== Vitis vinifera Glucose-6-phosphate isomerase (VIT_18s0001g12370) ==

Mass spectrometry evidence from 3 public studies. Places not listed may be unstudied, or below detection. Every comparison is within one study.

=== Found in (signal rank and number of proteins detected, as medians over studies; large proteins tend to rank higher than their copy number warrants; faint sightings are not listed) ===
berry mesocarp — no. 320 of 1400 (1 study)
berry skin (Vitis vinifera with Vitis labrusca) — no. 300 of 820 (1 study)
berry skin (Vitis vinifera with Vitis berlandieri with Vitis riparia) — no. 380 of 1000 (1 study)
berry skin — no. 420 of 1000 (1 study)
leaf petiole (Vitis vinifera with Grapevine red blotch virus) — no. 980 of 4000 (1 study)
leaf (Vitis vinifera with Grapevine red blotch virus) — no. 950 of 3000 (1 study)
leaf petiole — no. 1100 of 3900 (1 study)
leaf — no. 1100 of 2900 (1 study)
young leaf — no. 1100 of 2400 (1 study)
young leaf (Vitis vinifera with Grapevine red blotch virus) — no. 1200 of 2400 (1 study)

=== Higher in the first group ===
veraison vs pre-veraison [berry mesocarp of Niagara Rosada grapevine]: 1.5x (n=3)